Title: FKBP2, peptidylprolyl isomerase, Equus caballus

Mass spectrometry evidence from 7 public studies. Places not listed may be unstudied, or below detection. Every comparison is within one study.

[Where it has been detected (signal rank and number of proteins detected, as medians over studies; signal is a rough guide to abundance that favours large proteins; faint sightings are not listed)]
• articular cartilage  rank 510 of 3000 (1 study)
• superficial digital flexor tendon  rank 640 of 4600 (1 study)
• endometrium  rank 520 of 2000 (1 study)
• common digital extensor tendon  rank 720 of 3800 (1 study)
• deep digital flexor tendon  rank 730 of 3900 (1 study)
• left ventricle  rank 790 of 3600 (2 studies, 670 to 910)
• myofibroblasts  rank 950 of 3200 (1 study)
• right ventricle  rank 1200 of 4600 (1 study)
• left atrium  rank 990 of 3100 (3 studies, 510 to 1200)
• right atrium  rank 1200 of 3900 (2 studies, 960 to 1400)